Title: 3-Methylhistamine

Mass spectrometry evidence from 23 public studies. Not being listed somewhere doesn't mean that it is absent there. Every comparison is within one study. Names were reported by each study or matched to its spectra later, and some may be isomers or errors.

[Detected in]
• urine (Mus musculus); 2 studies
• urine (Mus musculus with Clostridium sporogenes); 2 studies
• liver (Mus musculus); 2 studies
• blood plasma (Mus musculus); 2 studies
• blood serum (Canis lupus familiaris); 1 study
• cultured cells (Eggerthella lenta); 1 study
• cultured cells (Fusobacterium nucleatum); 1 study
• pancreas (Homo sapiens); 1 study
• AML cell lines (Homo sapiens); 1 study
• muscle (Homo sapiens); 1 study
• urine (Homo sapiens); 1 study
• saliva (Homo sapiens); 1 study
• blood serum (Homo sapiens); 1 study
• thyroid (Homo sapiens); 1 study
• blood serum (Mus musculus); 1 study
• blood serum (Mus musculus with Bacteroides thetaiotaomicron with Collinsella aerofaciens with Eubacterium rectale with Parabacteroides distasonis with Edwardsiella tarda); 1 study
• blood serum (Mus musculus with Bacteroides thetaiotaomicron with Collinsella aerofaciens with Eubacterium rectale with Parabacteroides distasonis with Edwardsiella tarda with Clostridium sporogenes); 1 study
• blood serum (Mus musculus with Anaerostipes sp.); 1 study
• blood serum (Mus musculus with Citrobacter portucalensis); 1 study
• urine (Mus musculus with Bacteroides thetaiotaomicron with Collinsella aerofaciens with Eubacterium rectale with Parabacteroides distasonis with Edwardsiella tarda); 1 study
• urine (Mus musculus with Bacteroides thetaiotaomicron with Collinsella aerofaciens with Eubacterium rectale with Parabacteroides distasonis with Edwardsiella tarda with Clostridium sporogenes); 1 study
• urine (Mus musculus with Bacteroides thetaiotaomicron); 1 study
• urine (Mus musculus with Citrobacter portucalensis); 1 study
• heart (Mus musculus); 1 study
• extraocular muscle (Mus musculus); 1 study
• blood serum (Rattus norvegicus); 1 study
• hippocampus (Rattus norvegicus); 1 study
• gastrocnemius muscle (Rattus norvegicus); 1 study
• skeletal muscle (vastus lateralis) (Rattus norvegicus); 1 study
• adult female worms (Schistosoma mansoni); 1 study

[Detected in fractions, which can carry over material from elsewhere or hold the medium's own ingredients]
• CAR-T cells, culture medium (Homo sapiens); 1 study
• lymphoblastoid cell lines, culture medium (Homo sapiens); 1 study

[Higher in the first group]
• six-member bacterial community vs germ-free [serum of adult male Swiss Webster mice]: 1.7x (n=5)
• oral contraceptives vs saline [hippocampus of adult female Sprague-Dawley rats]: 5.2x (n=7)
• nicotine plus oral contraceptives vs nicotine alone [hippocampus of adult female Sprague-Dawley rats]: 4.7x (n=8)